## Streptococcus pyogenes strain HKU419: proteome after 2 h in pooled human serum versus RPMI 1640

The Streptococcus pyogenes clinical isolate HKU419 was grown overnight in brain heart infusion broth. Cells were then incubated for 2 h either in pooled human serum, which models the bloodstream, or in RPMI 1640 medium as the reference. Whole-cell proteins were quantified by label-free SWATH mass spectrometry.

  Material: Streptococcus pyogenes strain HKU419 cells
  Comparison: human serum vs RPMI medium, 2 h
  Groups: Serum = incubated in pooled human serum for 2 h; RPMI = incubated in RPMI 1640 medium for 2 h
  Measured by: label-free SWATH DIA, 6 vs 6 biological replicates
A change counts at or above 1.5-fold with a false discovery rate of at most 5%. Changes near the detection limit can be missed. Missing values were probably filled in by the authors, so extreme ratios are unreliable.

Of 1084 proteins tested, 31 were higher and 15 lower in “Serum” than in “RPMI”.

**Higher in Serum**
WP_002994668.1 (low molecular weight phosphotyrosine protein phosphatase): 28x; WP_002988233.1 (formate C-acetyltransferase): 7.3x; WP_146708028.1 (lysis inhibitor protein): 5.5x; WP_010922401.1 (MFS transporter): 4.2x; WP_010922180.1 (orotate phosphoribosyltransferase): 3.7x; WP_004218947.1 (aspartate carbamoyltransferase): 3.3x; WP_010922437.1 (1-acyl-sn-glycerol-3-phosphate acyltransferase): 3.2x; WP_020750203.1 (transporter substrate-binding domain-containing protein): 2.7x; WP_011285488.1 (orotidine-5'-phosphate decarboxylase): 2.6x; WP_010921937.1 (L-lactate oxidase): 2.3x; WP_002990245.1 (uracil permease): 2.2x; WP_002986018.1 (SUF system NifU family Fe-S cluster assembly protein): 2x; WP_010921923.1 (pyruvate formate lyase-activating protein): 2x; WP_010922579.1 (CopY/TcrY family copper transport repressor): 2x; WP_010921884.1 (SEC10/PgrA surface exclusion domain-containing protein): 1.8x; WP_002985093.1 (bifunctional pyr operon transcriptional regulator/uracil phosphoribosyltransferase PyrR): 1.8x; WP_010922730.1 (C69 family dipeptidase): 1.8x.
WP_002983521.1 (tagatose-bisphosphate aldolase): 1.8x; WP_002993300.1 (helix-turn-helix transcriptional regulator): 1.8x; WP_010921977.1 (DUF853 domain-containing protein): 1.8x; WP_002994152.1 (SsrA-binding protein SmpB): 1.7x; WP_002988136.1 (bifunctional hydroxymethylpyrimidine kinase/phosphomethylpyrimidine kinase): 1.6x; WP_002984720.1 (acid phosphatase AphA): 1.6x; WP_010922605.1 (pyridoxal phosphate-dependent aminotransferase): 1.6x; WP_002985087.1 (carbamoyl-phosphate synthase small subunit): 1.6x; WP_002982895.1 (MerR family transcriptional regulator): 1.5x; WP_002992582.1 (4-alpha-glucanotransferase): 1.5x; WP_010922700.1 (aminodeoxychorismate synthase component I): 1.5x; WP_002989935.1 (PTS sugar transporter subunit IIA): 1.5x; WP_010921954.1 (bifunctional UDP-N-acetylglucosamine diphosphorylase/glucosamine-1-phosphate N-acetyltransferase GlmU): 1.5x; WP_002984473.1 (DUF2273 domain-containing protein): 1.5x.

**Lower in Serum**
WP_011285347.1 (bifunctional acetaldehyde-CoA/alcohol dehydrogenase): 3.8x; WP_002989626.1 (alkylphosphonate utilization protein): 3.3x; WP_002984457.1 (amino acid ABC transporter ATP-binding protein): 2.5x; WP_002987884.1 (NAD glycohydrolase inhibitor): 2.5x; WP_011285739.1 (YSIRK signal domain/LPXTG anchor domain surface protein): 2.3x; WP_010922103.1 (hydrolase): 2.2x; WP_002993558.1 (hypothetical protein): 2.1x; WP_049524746.1 (5-(carboxyamino)imidazole ribonucleotide mutase): 2x; WP_010921777.1 (phosphoribosylamine--glycine ligase): 2x; WP_002990394.1 (transporter substrate-binding domain-containing protein): 1.9x; WP_002982507.1 (CsbD family protein): 1.8x; WP_010922568.1 (DegV domain-containing protein): 1.7x; WP_010922718.1 (efflux RND transporter periplasmic adaptor subunit): 1.5x; WP_010922773.1 (DNA mismatch repair protein MutS): 1.5x; WP_010922750.1 (Gfo/Idh/MocA family oxidoreductase): 1.5x.

Serum exposure raises several pyrimidine synthesis and salvage proteins: orotate phosphoribosyltransferase, aspartate carbamoyltransferase, orotidine-5'-phosphate decarboxylase, carbamoyl-phosphate synthase, uracil permease and the pyr operon regulator. Pyruvate formate-lyase and its activating enzyme also rise, as does L-lactate oxidase; lactate is present in serum but not in RPMI. In contrast, the purine synthesis enzymes PurE and PurD and the alcohol dehydrogenase AdhE are lower in serum.